**LOC103641409, Beta-glucosidase 17, Zea mays [A0A1D6J2J3]**

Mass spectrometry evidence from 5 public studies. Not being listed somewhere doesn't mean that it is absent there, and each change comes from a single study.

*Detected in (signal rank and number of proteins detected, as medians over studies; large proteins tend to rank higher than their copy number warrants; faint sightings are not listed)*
* root: rank 620 of 1700 (2 studies, 490 to 750)
* callus: rank 810 of 1400 (1 study)
* leaf: rank 840 of 1500 (2 studies, 630 to 1100)

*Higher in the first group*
* callus induced from immature embryo (one month) vs immature embryo [callus induced in culture from immature zygotic embryos of maize Tuxpeño VS-535 vs immature zygotic embryos of maize Tuxpeño VS-535]: quantified only in Callus from immature (n=3)
* callus induced from mature embryo (one month) vs mature embryo [callus induced in culture from mature zygotic embryos of maize Tuxpeño VS-535 vs mature zygotic embryos of maize Tuxpeño VS-535]: quantified only in Callus from mature (n=3)
* low nitrogen (10% N) vs high nitrogen (100% N) [leaves of popcorn inbred line L80 (low nitrogen use efficiency) at V6 stage]: 1.6-fold (n=3)
* PEG osmotic stress vs control in tolerant line [leaves of popcorn maize seedlings of the osmotic-tolerant inbred line 1824-2]: quantified only in Tolerant PEG (n=3)
* PEG osmotic stress vs control in sensitive line [leaves of popcorn maize seedlings of the osmotic-sensitive inbred line 1877-3]: 1.7-fold (n=3)